coy1, Protein CASP in Schizosaccharomyces pombe [O59795]

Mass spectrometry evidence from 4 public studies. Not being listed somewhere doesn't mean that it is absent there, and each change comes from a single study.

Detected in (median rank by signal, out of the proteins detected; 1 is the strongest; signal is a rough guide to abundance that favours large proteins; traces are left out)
  cultured cells: no. 1100 of 2400 (2 studies, 760 to 1500)

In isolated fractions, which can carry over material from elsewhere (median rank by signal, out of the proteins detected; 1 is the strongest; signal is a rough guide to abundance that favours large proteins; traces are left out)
  cultured cells, culture medium: no. 710 of 2800 (1 study)

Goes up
  phosphate-free medium for 12 h vs before starvation — Schizosaccharomyces pombe whole-cell lysates — 1.3-fold
  phosphate-free medium for 24 h vs before starvation — Schizosaccharomyces pombe whole-cell lysates — 1.6-fold